Title: Protein kinase C inhibitor-2 (Q8WYJ5) in Homo sapiens

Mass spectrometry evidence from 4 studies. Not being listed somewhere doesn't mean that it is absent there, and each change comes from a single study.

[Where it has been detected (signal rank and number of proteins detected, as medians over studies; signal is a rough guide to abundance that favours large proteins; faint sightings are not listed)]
* gingival fibroblasts (Homo sapiens with Human alphaherpesvirus 1)	rank 2000 of 5200 (1 study)
* blood platelets	rank 1800 of 4100 (1 study)
* T24 cells	rank 2300 of 5700 (1 study)
* AML cells	rank 3900 of 5700 (1 study)